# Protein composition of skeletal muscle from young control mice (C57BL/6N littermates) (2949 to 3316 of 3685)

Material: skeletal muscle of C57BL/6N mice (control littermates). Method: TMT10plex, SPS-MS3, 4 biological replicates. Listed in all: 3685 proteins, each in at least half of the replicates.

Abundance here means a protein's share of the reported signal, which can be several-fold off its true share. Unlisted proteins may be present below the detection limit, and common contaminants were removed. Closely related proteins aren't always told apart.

| rank | symbol | protein name | abundance (ppm) |
| --- | --- | --- | --- |
| 2949 | Polr2j | DNA-directed RNA polymerase II subunit RPB11 | 7.4 |
| 2950 | Fmnl3 | Formin-like protein 3 | 7.4 |
| 2951 | Ighm | Immunoglobulin heavy constant mu | 7.4 |
| 2952 | Zng1 | Zinc-regulated GTPase metalloprotein activator 1 | 7.4 |
| 2953 | Lrch3 | DISP complex protein LRCH3 | 7.4 |
| 2954 | Ankrd49 | Ankyrin repeat domain-containing protein 49 | 7.3 |
| 2955 | Dock6 | Dedicator of cytokinesis protein 6 | 7.3 |
| 2956 | Hsf1 | Heat shock factor protein 1 | 7.3 |
| 2957 | Thbs3 | Thrombospondin-3 | 7.3 |
| 2958 | R3hcc1 | R3H and coiled-coil domain-containing protein 1 | 7.2 |
| 2959 | Plekhf2 | Pleckstrin homology domain-containing family F member 2 | 7.2 |
| 2960 | Dhps | Deoxyhypusine synthase | 7.2 |
| 2961 | Ireb2 | Iron-responsive element-binding protein 2 | 7.2 |
| 2962 | Kcnj11 | ATP-sensitive inward rectifier potassium channel 11 | 7.2 |
| 2963 | Sidt2 | SID1 transmembrane family member 2 | 7.2 |
| 2964 | Igkv3-2 | Ig kappa chain V-III region PC 2880/PC 1229 | 7.2 |
| 2965 | Cdk2ap1/Cdk2ap2 | Cyclin-dependent kinase 2-associated protein 1 | 7.2 |
| 2966 | Pdxp | Chronophin | 7.2 |
| 2967 | Rragc | Ras-related GTP-binding protein C | 7.1 |
| 2968 | Tmcc3 | Transmembrane and coiled-coil domain protein 3 | 7.1 |
| 2969 | Chrnb1 | Acetylcholine receptor subunit beta | 7.1 |
| 2970 | Cuedc2 | CUE domain-containing protein 2 | 7.1 |
| 2971 | Rab8b | Ras-related protein Rab-8B | 7.1 |
| 2972 | Lpin1 | Phosphatidate phosphatase LPIN1 | 7.1 |
| 2973 | Nol7 | U3 small nucleolar RNA-associated protein NOL7 | 7.1 |
| 2974 | Vit | Vitrin | 7.1 |
| 2975 | Slit3 | Slit homolog 3 protein | 7 |
| 2976 | Commd10 | COMM domain-containing protein 10 | 7 |
| 2977 | Tpbgl | Trophoblast glycoprotein-like | 7 |
| 2978 | Impact | Protein IMPACT | 7 |
| 2979 | Scn4a | Sodium channel protein type 4 subunit alpha | 7 |
| 2980 | TCAIM | T-cell activation inhibitor, mitochondrial | 7 |
| 2981 | Usp39 | Ubiquitin carboxyl-terminal hydrolase 39 | 7 |
| 2982 | Spcs1 | Signal peptidase complex subunit 1 | 6.9 |
| 2983 | Slc25a19 | Mitochondrial thiamine pyrophosphate carrier | 6.9 |
| 2984 | Cdc26 | Anaphase-promoting complex subunit CDC26 | 6.9 |
| 2985 | Med22 | Mediator of RNA polymerase II transcription subunit 22 | 6.9 |
| 2986 | Scgb1a1 | Uteroglobin | 6.9 |
| 2987 | Stx18 | Syntaxin-18 | 6.9 |
| 2988 | Mars2 | Methionine--tRNA ligase, mitochondrial | 6.9 |
| 2989 | Nbas | Neuroblastoma amplified sequence | 6.9 |
| 2990 | Txndc9 | Thioredoxin domain-containing protein 9 | 6.9 |
| 2991 | Crtc1 | CREB-regulated transcription coactivator 1 | 6.9 |
| 2992 | Exosc7 | Exosome complex exonuclease RRP42 | 6.9 |
| 2993 | Mea1 | Male-enhanced antigen 1 | 6.8 |
| 2994 | Lxn | Latexin | 6.8 |
| 2995 | Vat1l | Synaptic vesicle membrane protein VAT-1 homolog-like | 6.8 |
| 2996 | Ilvbl | 2-hydroxyacyl-CoA lyase 2 | 6.8 |
| 2997 | Coa5 | Cytochrome c oxidase assembly factor 5 | 6.8 |
| 2998 | Pogz | Pogo transposable element with ZNF domain | 6.8 |
| 2999 | Nudt8 | Mitochondrial coenzyme A diphosphatase NUDT8 | 6.8 |
| 3000 | C1qb | Complement C1q subcomponent subunit B | 6.8 |
| 3001 | Ghitm | Growth hormone-inducible transmembrane protein | 6.8 |
| 3002 | Cep85 | Centrosomal protein of 85 kDa | 6.8 |
| 3003 | Omd | Osteomodulin | 6.7 |
| 3004 | Rcan1 | Calcipressin-1 | 6.7 |
| 3005 | Rasa4 | Ras GTPase-activating protein 4 | 6.7 |
| 3006 | Maz | Myc-associated zinc finger protein | 6.7 |
| 3007 | Srpx | Sushi-repeat-containing protein SRPX | 6.7 |
| 3008 | Hbb-b2 | Hemoglobin subunit beta-2 | 6.7 |
| 3009 | Irgm1 | Immunity-related GTPase family M protein 1 | 6.6 |
| 3010 | Nudt14 | Uridine diphosphate glucose pyrophosphatase NUDT14 | 6.6 |
| 3011 | Pdcl3 | Phosducin-like protein 3 | 6.6 |
| 3012 | Tmed3 | Transmembrane emp24 domain-containing protein 3 | 6.6 |
| 3013 | Mpp2 | MAGUK p55 subfamily member 2 | 6.6 |
| 3014 | Chsy1 | Chondroitin sulfate synthase 1 | 6.6 |
| 3015 | Rwdd2b | RWD domain-containing protein 2B | 6.5 |
| 3016 | Notch2 | Neurogenic locus notch homolog protein 2 | 6.5 |
| 3017 | Thbd | Thrombomodulin | 6.5 |
| 3018 | Tdrp | Testis development-related protein | 6.5 |
| 3019 | Lyve1 | Lymphatic vessel endothelial hyaluronic acid receptor 1 | 6.5 |
| 3020 | Nop9 | Nucleolar protein 9 | 6.5 |
| 3021 | Trmt11 | tRNA (guanine(10)-N(2))-methyltransferase TRMT11 | 6.5 |
| 3022 | Natd1 | Protein NATD1 | 6.5 |
| 3023 | Kcna7 | Potassium voltage-gated channel subfamily A member 7 | 6.4 |
| 3024 | Rab39a | Ras-related protein Rab-39A | 6.4 |
| 3025 | Plcg2 | 1-phosphatidylinositol 4,5-bisphosphate phosphodiesterase gamma-2 | 6.4 |
| 3026 | Aida | Axin interactor, dorsalization-associated protein | 6.4 |
| 3027 | Enpp3 | Ectonucleotide pyrophosphatase/phosphodiesterase family member 3 | 6.4 |
| 3028 | Pde2a | cGMP-dependent 3',5'-cyclic phosphodiesterase | 6.4 |
| 3029 | Sh3pxd2a | SH3 and PX domain-containing protein 2A | 6.4 |
| 3030 | Atp6ap1 | V-type proton ATPase subunit S1 | 6.3 |
| 3031 | Polr1d | DNA-directed RNA polymerases I and III subunit RPAC2 | 6.3 |
| 3032 | Trex1 | Three-prime repair exonuclease 1 | 6.3 |
| 3033 | Meox2 | Homeobox protein MOX-2 | 6.3 |
| 3034 | Klhl30 | Kelch-like protein 30 | 6.3 |
| 3035 | Orm1/Orm2 | Alpha-1-acid glycoprotein 1 | 6.2 |
| 3036 | Map3k4 | Mitogen-activated protein kinase kinase kinase 4 | 6.2 |
| 3037 | Yipf3 | Protein YIPF3 | 6.2 |
| 3038 | Mettl21c | Protein-lysine methyltransferase METTL21C | 6.2 |
| 3039 | Selenop | Selenoprotein P | 6.2 |
| 3040 | Dusp28 | Dual specificity phosphatase 28 | 6.2 |
| 3041 | Luc7l | Putative RNA-binding protein Luc7-like 1 | 6.2 |
| 3042 | Cfp | Properdin | 6.1 |
| 3043 | Armc6 | Armadillo repeat-containing protein 6 | 6.1 |
| 3044 | Bcl10 | B-cell lymphoma/leukemia 10 | 6.1 |
| 3045 | Ppp1r14a | Protein phosphatase 1 regulatory subunit 14A | 6.1 |
| 3046 | Pon3 | Serum paraoxonase/lactonase 3 | 6.1 |
| 3047 | Daglb | Diacylglycerol lipase-beta | 6.1 |
| 3048 | Il6st | Interleukin-6 receptor subunit beta | 6.1 |
| 3049 | Pcif1 | mRNA (2'-O-methyladenosine-N(6)-)-methyltransferase | 6.1 |
| 3050 | Plekha1 | Pleckstrin homology domain-containing family A member 1 | 6.1 |
| 3051 | Gtf2e1 | General transcription factor IIE subunit 1 | 6 |
| 3052 | Aplp2 | Amyloid beta precursor like protein 2 | 6 |
| 3053 | Dmac2l | ATP synthase subunit s, mitochondrial | 6 |
| 3054 | Usf2 | Upstream stimulatory factor 2 | 6 |
| 3055 | Sh3bp5l | SH3 domain-binding protein 5-like | 6 |
| 3056 | Rwdd4 | RWD domain-containing protein 4 | 6 |
| 3057 | Babam2 | BRISC and BRCA1-A complex member 2 | 5.9 |
| 3058 | Stx16 | Syntaxin 16 | 5.9 |
| 3059 | Cd163 | Scavenger receptor cysteine-rich type 1 protein M130 | 5.9 |
| 3060 | Pno1 | RNA-binding protein PNO1 | 5.9 |
| 3061 | Heatr3 | HEAT repeat-containing protein 3 | 5.9 |
| 3062 | Ankrd28 | Serine/threonine-protein phosphatase 6 regulatory ankyrin repeat subunit A | 5.9 |
| 3063 | Bcr | Breakpoint cluster region protein | 5.9 |
| 3064 | Sort1 | Sortilin | 5.9 |
| 3065 | Dennd1b | DENN domain-containing protein 1B | 5.9 |
| 3066 | Kifbp | KIF-binding protein | 5.9 |
| 3067 | Srpk1 | SRSF protein kinase 1 | 5.9 |
| 3068 | Fibin | Fin bud initiation factor homolog | 5.8 |
| 3069 | Entpd2 | Ectonucleoside triphosphate diphosphohydrolase 2 | 5.8 |
| 3070 | Ptpn9 | Tyrosine-protein phosphatase non-receptor type 9 | 5.8 |
| 3071 | Trio | Triple functional domain protein | 5.8 |
| 3072 | Orc4 | Origin recognition complex subunit 4 | 5.8 |
| 3073 | Ifitm2 | Interferon-induced transmembrane protein 2 | 5.8 |
| 3074 | Cd300lg | CMRF35-like molecule 9 | 5.8 |
| 3075 | Myl12a | Myosin, light chain 12A, regulatory, non-sarcomeric | 5.8 |
| 3076 | Angptl2 | Angiopoietin-related protein 2 | 5.8 |
| 3077 | Add2 | Beta-adducin | 5.8 |
| 3078 | Aamp | Angio-associated migratory cell protein | 5.8 |
| 3079 | Ripk2 | Receptor-interacting serine/threonine-protein kinase 2 | 5.8 |
| 3080 | Washc4 | WASH complex subunit 4 | 5.7 |
| 3081 | Pi4ka | Phosphatidylinositol 4-kinase alpha | 5.7 |
| 3082 | Dpysl4 | Dihydropyrimidinase-related protein 4 | 5.7 |
| 3083 | Rnf31 | E3 ubiquitin-protein ligase RNF31 | 5.7 |
| 3084 | Mtch1 | Mitochondrial carrier homolog 1 | 5.7 |
| 3085 | Rmnd1 | Required for meiotic nuclear division protein 1 homolog | 5.7 |
| 3086 | Aaas | Aladin | 5.7 |
| 3087 | COA4 | Cytochrome c oxidase assembly factor 4 homolog, mitochondrial | 5.7 |
| 3088 | Gnpat | Dihydroxyacetone phosphate acyltransferase | 5.7 |
| 3089 | Nsun4 | 5-cytosine rRNA methyltransferase NSUN4 | 5.7 |
| 3090 | Rps19bp1 | Active regulator of SIRT1 | 5.6 |
| 3091 | Tle5 | TLE family member 5 | 5.6 |
| 3092 | Mettl5 | rRNA N(6)-adenosine-methyltransferase METTL5 | 5.6 |
| 3093 | Tcf12 | Transcription factor 12 | 5.6 |
| 3094 | Ryr3 | Ryanodine receptor 3 | 5.6 |
| 3095 | Tm9sf3 | Transmembrane 9 superfamily member 3 | 5.6 |
| 3096 | Ociad2 | OCIA domain-containing protein 2 | 5.5 |
| 3097 | Tab2 | TGF-beta-activated kinase 1 and MAP3K7-binding protein 2 | 5.5 |
| 3098 | Serpina10 | Protein Z-dependent protease inhibitor | 5.5 |
| 3099 | Itga2 | Integrin alpha-2 | 5.5 |
| 3100 | Tnrc6c | Trinucleotide repeat-containing gene 6C protein | 5.5 |
| 3101 | Ark2n | Arkadia (RNF111) N-terminal like PKA signaling regulator 2N | 5.5 |
| 3102 | Slc2a1 | Solute carrier family 2, facilitated glucose transporter member 1 | 5.5 |
| 3103 | Lysmd1 | LysM and putative peptidoglycan-binding domain-containing protein 1 | 5.4 |
| 3104 | E2f4 | Transcription factor E2F4 | 5.4 |
| 3105 | Tefm | Transcription elongation factor, mitochondrial | 5.4 |
| 3106 | Glipr2 | Golgi-associated plant pathogenesis-related protein 1 | 5.4 |
| 3107 | Glcci1 | Glucocorticoid-induced transcript 1 protein | 5.4 |
| 3108 | Ilrun | Protein ILRUN | 5.4 |
| 3109 | Clec4g | C-type lectin domain family 4 member G | 5.4 |
| 3110 | Igkv5-39 | Immunoglobulin kappa variable 5-39 | 5.4 |
| 3111 | Aqr | RNA helicase aquarius | 5.4 |
| 3112 | Gemin6 | Gem-associated protein 6 | 5.4 |
| 3113 | Stag2 | Cohesin subunit SA-2 | 5.4 |
| 3114 | Ptk7 | Inactive tyrosine-protein kinase 7 | 5.4 |
| 3115 | Lancl2 | LanC-like protein 2 | 5.4 |
| 3116 | Pggt1b | Geranylgeranyl transferase type-1 subunit beta | 5.3 |
| 3117 | H3-3a/H3-5 | Histone H3.3 | 5.3 |
| 3118 | Pex16 | Peroxisomal membrane protein PEX16 | 5.3 |
| 3119 | Snx17 | Sorting nexin-17 | 5.3 |
| 3120 | Timm17a | Mitochondrial import inner membrane translocase subunit Tim17-A | 5.3 |
| 3121 | App | Amyloid-beta precursor protein | 5.3 |
| 3122 | Irgm2 | Immunity-related GTPase family M protein 2 | 5.3 |
| 3123 | Abl1 | Tyrosine-protein kinase ABL1 | 5.3 |
| 3124 | Mvb12b | Multivesicular body subunit 12B | 5.3 |
| 3125 | Syk | Tyrosine-protein kinase SYK | 5.3 |
| 3126 | Ccdc97 | Coiled-coil domain-containing protein 97 | 5.3 |
| 3127 | Washc5 | WASH complex subunit 5 | 5.3 |
| 3128 | Birc2 | Baculoviral IAP repeat-containing protein 2 | 5.3 |
| 3129 | Oma1 | Metalloendopeptidase OMA1, mitochondrial | 5.3 |
| 3130 | Gtf2a1 | Transcription initiation factor IIA subunit 1 | 5.3 |
| 3131 | Ube2z | Ubiquitin-conjugating enzyme E2 Z | 5.3 |
| 3132 | C1qa | Complement C1q subcomponent subunit A | 5.3 |
| 3133 | Dgka | Diacylglycerol kinase alpha | 5.2 |
| 3134 | Uqcc6 | Ubiquinol-cytochrome c reductase complex assembly factor 6 | 5.2 |
| 3135 | Tbcd | Tubulin-specific chaperone D | 5.2 |
| 3136 | Tchh | Trichohyalin | 5.2 |
| 3137 | Borcs6 | BLOC-1-related complex subunit 6 | 5.2 |
| 3138 | Kiaa0513 | Uncharacterized protein KIAA0513 | 5.2 |
| 3139 | Stx6 | Syntaxin-6 | 5.1 |
| 3140 | Def6 | Differentially expressed in FDCP 6 | 5.1 |
| 3141 | Ipo13 | Importin-13 | 5.1 |
| 3142 | Tjap1 | Tight junction-associated protein 1 | 5.1 |
| 3143 | Mbp |  | 5.1 |
| 3144 | Drap1 | Dr1-associated corepressor | 5.1 |
| 3145 | Rnf14 | E3 ubiquitin-protein ligase RNF14 | 5.1 |
| 3146 | Taf10 | Transcription initiation factor TFIID subunit 10 | 5.1 |
| 3147 | Retreg3 | Reticulophagy regulator 3 | 5.1 |
| 3148 | Marchf5 | E3 ubiquitin-protein ligase MARCHF5 | 5.1 |
| 3149 | Heph | Hephaestin | 5.1 |
| 3150 | Fam3c | Protein FAM3C | 5.1 |
| 3151 | Zfx | Zinc finger X-chromosomal protein | 5.1 |
| 3152 | Cdkn2aipnl | CDKN2AIP N-terminal-like protein | 5.1 |
| 3153 | Rapgef6 | Rap guanine nucleotide exchange factor (GEF) 6 | 5 |
| 3154 | Galnt2 | Polypeptide N-acetylgalactosaminyltransferase 2 | 5 |
| 3155 | Sting1 | Stimulator of interferon genes protein | 5 |
| 3156 | Vav1 | Proto-oncogene vav | 5 |
| 3157 | Nfyc | Nuclear transcription factor Y subunit gamma | 5 |
| 3158 | Inpp4b | Type II inositol 3,4-bisphosphate 4-phosphatase | 5 |
| 3159 | Stk25 | Serine/threonine-protein kinase 25 | 5 |
| 3160 | Rgl2 | Ral guanine nucleotide dissociation stimulator-like 2 | 5 |
| 3161 | Lamtor5 | Ragulator complex protein LAMTOR5 | 5 |
| 3162 | Heatr6 | HEAT repeat-containing protein 6 | 4.9 |
| 3163 | Znrd2 | Protein ZNRD2 | 4.9 |
| 3164 | Cgref1 | Cell growth regulator with EF hand domain protein 1 | 4.9 |
| 3165 | Arfip2 | Arfaptin-2 | 4.9 |
| 3166 | Ppp2r3d | Serine/threonine-protein phosphatase 2A regulatory subunit B'' subunit delta | 4.9 |
| 3167 | Pwp1 | Periodic tryptophan protein 1 homolog | 4.9 |
| 3168 | Tnpo3 | Transportin-3 | 4.9 |
| 3169 | Tpk1 | Thiamine pyrophosphokinase 1 | 4.9 |
| 3170 | Nek3 | Serine/threonine-protein kinase Nek3 | 4.8 |
| 3171 | Pdrg1 | p53 and DNA damage-regulated protein 1 | 4.8 |
| 3172 | Carns1 | Carnosine synthase 1 | 4.8 |
| 3173 | Clec3a | C-type lectin domain family 3 member A | 4.8 |
| 3174 | Hemk2 | Methyltransferase HEMK2 | 4.8 |
| 3175 | Mef2d | Myocyte enhancer factor 2D | 4.8 |
| 3176 | Hm13 | Signal peptide peptidase | 4.7 |
| 3177 | Elane | Neutrophil elastase | 4.7 |
| 3178 | Gtdc1 | tRNA-queuosine alpha-mannosyltransferase | 4.7 |
| 3179 | Twnk | Twinkle mtDNA helicase | 4.7 |
| 3180 | Ppp1r14b | Protein phosphatase 1 regulatory subunit 14B | 4.7 |
| 3181 | Mmp2 | 72 kDa type IV collagenase | 4.7 |
| 3182 | Smug1 | Single-strand selective monofunctional uracil DNA glycosylase | 4.7 |
| 3183 | Ankrd13a | Ankyrin repeat domain-containing protein 13A | 4.7 |
| 3184 | Tmem143 | Transmembrane protein 143 | 4.7 |
| 3185 | Nrip2 | Nuclear receptor-interacting protein 2 | 4.7 |
| 3186 | Capn6 | Calpain-6 | 4.7 |
| 3187 | Cd177 | CD177 antigen | 4.7 |
| 3188 | Q80X32 | UPF0461 protein C5orf24 homolog | 4.7 |
| 3189 | Egln1 | Egl nine homolog 1 | 4.6 |
| 3190 | Hapln1 | Hyaluronan and proteoglycan link protein 1 | 4.6 |
| 3191 | Cdh11 | Cadherin-11 | 4.6 |
| 3192 | Fgf2 | Fibroblast growth factor 2 | 4.6 |
| 3193 | Hat1 | Histone acetyltransferase type B catalytic subunit | 4.6 |
| 3194 | Cfap36 | Cilia- and flagella-associated protein 36 | 4.6 |
| 3195 | Prr14 | Proline-rich protein 14 | 4.6 |
| 3196 | Cul7 | Cullin-7 | 4.6 |
| 3197 | Chmp6 | Charged multivesicular body protein 6 | 4.6 |
| 3198 | Scara5 | Scavenger receptor class A member 5 | 4.6 |
| 3199 | Crppa | D-ribitol-5-phosphate cytidylyltransferase | 4.6 |
| 3200 | Nat9 | Alpha/beta-tubulin-N-acetyltransferase 9 | 4.6 |
| 3201 | Ctbp2 | C-terminal-binding protein 2 | 4.5 |
| 3202 | Ttc27 | Tetratricopeptide repeat protein 27 | 4.5 |
| 3203 | Incenp | Inner centromere protein | 4.5 |
| 3204 | Pdzrn3 | E3 ubiquitin-protein ligase PDZRN3 | 4.5 |
| 3205 | Dact3 | Dapper homolog 3 | 4.5 |
| 3206 | Fbrsl1 | Fibrosin-like 1 | 4.5 |
| 3207 | Tbc1d13 | TBC1 domain family member 13 | 4.5 |
| 3208 | Msto1 | Protein misato homolog 1 | 4.5 |
| 3209 | Dhx37 | DEAH (Asp-Glu-Ala-His) box polypeptide 37 | 4.5 |
| 3210 | Crmp1 | Dihydropyrimidinase-related protein 1 | 4.5 |
| 3211 | Znf24 | Zinc finger protein 24 | 4.5 |
| 3212 | Wdr7 | WD repeat-containing protein 7 | 4.5 |
| 3213 | Ddx52 | Probable ATP-dependent RNA helicase DDX52 | 4.4 |
| 3214 | Dus2 | tRNA-dihydrouridine(20) synthase [NAD(P)+]-like | 4.4 |
| 3215 | Phax | Phosphorylated adapter RNA export protein | 4.4 |
| 3216 | Zim1 | Zinc finger, imprinted 1 | 4.4 |
| 3217 | Scamp2 | Secretory carrier-associated membrane protein 2 | 4.4 |
| 3218 | Anapc1 | Anaphase-promoting complex subunit 1 | 4.4 |
| 3219 | Exosc5 | Exosome complex component RRP46 | 4.4 |
| 3220 | Tprkb | EKC/KEOPS complex subunit Tprkb | 4.3 |
| 3221 | Arhgap6 | Rho GTPase-activating protein 6 | 4.3 |
| 3222 | Gypc | Glycophorin-C | 4.3 |
| 3223 | Nif3l1 | NIF3-like protein 1 | 4.3 |
| 3224 | Ahcyl2 | Putative adenosylhomocysteinase 3 | 4.3 |
| 3225 | Utp6 | U3 small nucleolar RNA-associated protein 6 homolog | 4.3 |
| 3226 | Sptlc2 | Serine palmitoyltransferase 2 | 4.3 |
| 3227 | Rnf7 | RING-box protein 2 | 4.3 |
| 3228 | Mrm3 | rRNA methyltransferase 3, mitochondrial | 4.3 |
| 3229 | Gna11 | Guanine nucleotide-binding protein subunit alpha-11 | 4.3 |
| 3230 | Ppm1j | Protein phosphatase 1J | 4.3 |
| 3231 | Abhd15 | Protein ABHD15 | 4.3 |
| 3232 | Cnot9 | CCR4-NOT transcription complex subunit 9 | 4.3 |
| 3233 | Amdhd2 | N-acetylglucosamine-6-phosphate deacetylase | 4.3 |
| 3234 | Eif3m | Eukaryotic translation initiation factor 3 subunit M | 4.2 |
| 3235 | Itm2b | Integral membrane protein 2B | 4.2 |
| 3236 | Pik3ca | Phosphatidylinositol 4,5-bisphosphate 3-kinase catalytic subunit alpha isoform | 4.2 |
| 3237 | Ipo4 | Importin-4 | 4.2 |
| 3238 | Mtss2 | Protein MTSS 2 | 4.2 |
| 3239 | Atxn1 | Ataxin-1 | 4.2 |
| 3240 | Fastkd5 | FAST kinase domain-containing protein 5, mitochondrial | 4.2 |
| 3241 | Neurl2 | Neuralized-like protein 2 | 4.2 |
| 3242 | Skic3 | Superkiller complex protein 3 | 4.2 |
| 3243 | Retn | Resistin | 4.2 |
| 3244 | Micos10 | MICOS complex subunit Mic10 | 4.2 |
| 3245 | Jmjd7 | Bifunctional peptidase and (3S)-lysyl hydroxylase Jmjd7 | 4.1 |
| 3246 | Cds2 | Phosphatidate cytidylyltransferase 2 | 4.1 |
| 3247 | Arhgef40 | Rho guanine nucleotide exchange factor 40 | 4.1 |
| 3248 | Capn7 | Calpain-7 | 4.1 |
| 3249 | Ube2r2 | Ubiquitin-conjugating enzyme E2 R2 | 4.1 |
| 3250 | Chchd10 | Coiled-coil-helix-coiled-coil-helix domain containing 10 | 4.1 |
| 3251 | P3h3 | Prolyl 3-hydroxylase 3 | 4.1 |
| 3252 | Asxl3 | Putative Polycomb group protein ASXL3 | 4.1 |
| 3253 | Zmym4 | Zinc finger MYM-type protein 4 | 4.1 |
| 3254 | Parg | Poly(ADP-ribose) glycohydrolase | 4.1 |
| 3255 | Vti1a | Vesicle transport through interaction with t-SNAREs homolog 1A | 4.1 |
| 3256 | Ubtd2 | Ubiquitin domain-containing protein 2 | 4.1 |
| 3257 | Rfx1 | MHC class II regulatory factor RFX1 | 4.1 |
| 3258 | Pdss2 | All trans-polyprenyl-diphosphate synthase PDSS2 | 4.1 |
| 3259 | Nxn | Nucleoredoxin | 4.1 |
| 3260 | Lipt2 | Octanoyl-[acyl-carrier-protein]:protein N-octanoyltransferase LIPT2, mitochondrial | 4.1 |
| 3261 | Yif1b | Protein YIF1B | 4.1 |
| 3262 | Rap2b/Rap2a | Ras-related protein Rap-2b | 4.1 |
| 3263 | Ang | Angiogenin | 4.1 |
| 3264 | Ndrg4 | Protein NDRG4 | 4.1 |
| 3265 | Cnot7 | CCR4-NOT transcription complex subunit 7 | 4 |
| 3266 | Nudt13 | NAD(P)H pyrophosphatase NUDT13, mitochondrial | 4 |
| 3267 | Far1 | Fatty acyl-CoA reductase 1 | 4 |
| 3268 | Sema3c | Semaphorin-3C | 4 |
| 3269 | Col16a1 | Collagen alpha-1(XVI) chain | 4 |
| 3270 | Gtf3c3 | General transcription factor IIIC, polypeptide 3 | 4 |
| 3271 | Prmt3 | Protein arginine N-methyltransferase 3 | 4 |
| 3272 | Cdk17 | Cyclin-dependent kinase 17 | 4 |
| 3273 | Tssc4 | U5 small nuclear ribonucleoprotein TSSC4 | 4 |
| 3274 | Klhdc7a | Kelch domain-containing protein 7A | 4 |
| 3275 | Pld3 | 5'-3' exonuclease PLD3 | 4 |
| 3276 | Pycard | Apoptosis-associated speck-like protein containing a CARD | 4 |
| 3277 | Hsdl1 | Inactive hydroxysteroid dehydrogenase-like protein 1 | 4 |
| 3278 | Ramac | RNA guanine-N7 methyltransferase activating subunit | 4 |
| 3279 | RO60 | RNA-binding protein Ro60 | 4 |
| 3280 | Agtpbp1 | Cytosolic carboxypeptidase 1 | 4 |
| 3281 | Golph3l | Golgi phosphoprotein 3-like | 3.9 |
| 3282 | Aldh1a3 | Retinaldehyde dehydrogenase 3 | 3.9 |
| 3283 | Sdc4 | Syndecan-4 | 3.9 |
| 3284 | Polr2d | DNA-directed RNA polymerase II subunit RPB4 | 3.9 |
| 3285 | Use1 | Vesicle transport protein USE1 | 3.9 |
| 3286 | Nbdy | Negative regulator of P-body association | 3.9 |
| 3287 | Ptpra | Receptor-type tyrosine-protein phosphatase alpha | 3.9 |
| 3288 | Slc4a7 | Sodium bicarbonate cotransporter 3 | 3.9 |
| 3289 | Cebpzos | Protein CEBPZOS | 3.9 |
| 3290 | Dimt1 | Dimethyladenosine transferase | 3.9 |
| 3291 | Endod1 | Endonuclease domain-containing 1 protein | 3.9 |
| 3292 | Igkv8-24 | Immunoglobulin kappa chain variable 8-24 | 3.9 |
| 3293 | Cdc123 | Translation initiation factor eIF2 assembly protein | 3.9 |
| 3294 | Commd5 | COMM domain-containing protein 5 | 3.9 |
| 3295 | Ndc1 | Nucleoporin NDC1 | 3.8 |
| 3296 | Fhip1b | FHF complex subunit HOOK-interacting protein 1B | 3.8 |
| 3297 | Ppm1l | Protein phosphatase 1L | 3.8 |
| 3298 | Ptpn18 | Tyrosine-protein phosphatase non-receptor type 18 | 3.8 |
| 3299 | Armc8 | Armadillo repeat-containing protein 8 | 3.8 |
| 3300 | Acy3 | N-acyl-aromatic-L-amino acid amidohydrolase (carboxylate-forming) | 3.8 |
| 3301 | Ddx56 | Probable ATP-dependent RNA helicase DDX56 | 3.8 |
| 3302 | Wdr12 | Ribosome biogenesis protein WDR12 | 3.8 |
| 3303 | Gdpgp1 | GDP-D-glucose phosphorylase 1 | 3.8 |
| 3304 | Mpp3 | MAGUK p55 subfamily member 3 | 3.8 |
| 3305 | Adck1 | AarF domain-containing protein kinase 1 | 3.8 |
| 3306 | Egflam | Pikachurin | 3.8 |
| 3307 | Atp5mc1/Atp5mc3/Atp5mc2 | ATP synthase F(0) complex subunit C1, mitochondrial | 3.8 |
| 3308 | Nr2c2 | Nuclear receptor subfamily 2 group C member 2 | 3.8 |
| 3309 | Polr1c | DNA-directed RNA polymerases I and III subunit RPAC1 | 3.8 |
| 3310 | Sorcs2 | VPS10 domain-containing receptor SorCS2 | 3.8 |
| 3311 | Cenpp | Centromere protein P | 3.7 |
| 3312 | Myd88 | Myeloid differentiation primary response protein MyD88 | 3.7 |
| 3313 | Tex264 | Testis-expressed protein 264 homolog | 3.7 |
| 3314 | Syne3 | Nesprin-3 | 3.7 |
| 3315 | Fbxo9 | F-box only protein 9 | 3.7 |
| 3316 | Jagn1 | Protein jagunal homolog 1 | 3.7 |